## Methanococcus maripaludis asd (Aspartate-semialdehyde dehydrogenase)

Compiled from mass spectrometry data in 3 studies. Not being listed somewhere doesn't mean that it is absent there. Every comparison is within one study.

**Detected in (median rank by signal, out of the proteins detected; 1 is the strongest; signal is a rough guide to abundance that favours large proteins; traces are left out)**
- cultured cells; #92 of 730 (3 studies, 55 to 130)
- cultured cells (Methanococcus maripaludis with Desulfovibrio vulgaris); #380 of 3000 (1 study)

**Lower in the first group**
- HR2 coculture sample 1000 vs ancestral coculture [syntrophic coculture of Methanococcus maripaludis and Desulfovibrio vulgaris]: 1.5-fold (n=5)